TG 18:3_36:1

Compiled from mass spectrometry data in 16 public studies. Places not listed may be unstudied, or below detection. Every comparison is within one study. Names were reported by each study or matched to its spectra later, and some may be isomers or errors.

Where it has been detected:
  blood plasma (Homo sapiens) | 4 studies
  liver (Mus musculus) | 2 studies
  blood serum (Bos taurus) | 1 study
  blood serum (Homo sapiens) | 1 study
  umbilical cord blood plasma (Homo sapiens) | 1 study
  MCF-7 cells (Homo sapiens) | 1 study
  T-47D cells (Homo sapiens) | 1 study
  A549 cells (Homo sapiens) | 1 study
  liver tumor (Mus musculus) | 1 study
  blood plasma (Mus musculus) | 1 study
  white adipose tissue (Myotis lucifugus) | 1 study
  liver (Rattus norvegicus) | 1 study

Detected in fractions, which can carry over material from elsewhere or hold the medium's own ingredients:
  SH-SY5Y cells, endolysosomes (Homo sapiens) | 1 study

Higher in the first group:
  plasma of mice bearing A375 human melanoma xenografts | long-chain triglyceride ketogenic diet vs control diet | 4.9× (n=11)
  plasma of mice bearing A375 human melanoma xenografts | LCT-MCT ketogenic diet vs control diet | 4.2× (n=10)
  plasma of mice bearing WM3000 human melanoma xenografts | long-chain triglyceride ketogenic diet vs control diet | 6.5× (n=12)
  plasma of mice bearing WM3000 human melanoma xenografts | LCT-MCT ketogenic diet vs control diet | 6.8× (n=12); this study has 3 more such comparisons
  bone marrow-derived macrophages from male C57BL/6J mice | TLR2 ligand (48 h) vs no ligand, both preloaded with acetylated LDL | 1.5× (n=4)
  bone marrow-derived macrophages from male C57BL/6J mice | TLR3 ligand (48 h) vs no ligand, both preloaded with acetylated LDL | 4.1× (n=4)
  bone marrow-derived macrophages from male C57BL/6J mice | TLR4 ligand (48 h) vs no ligand, both preloaded with acetylated LDL | 7.6× (n=4)
  bone marrow-derived macrophages from male C57BL/6J mice | TLR7 ligand (48 h) vs no ligand, both preloaded with acetylated LDL | 5.7× (n=4)
  bone marrow-derived macrophages from male C57BL/6J mice | TLR9 ligand (48 h) vs no ligand, both preloaded with acetylated LDL | 1.6× (n=4)
  liver of adult male C57BL/6N mice | high fat diet vs control diet, both PBS injected | 4.6× (n=4)
  human MCF-7 breast cancer cells | giredestrant (1 nM, 7 days) vs DMSO | 2× (n=4)
  human MCF-7 breast cancer cells | giredestrant plus palbociclib (7 days) vs DMSO | 5× (n=4)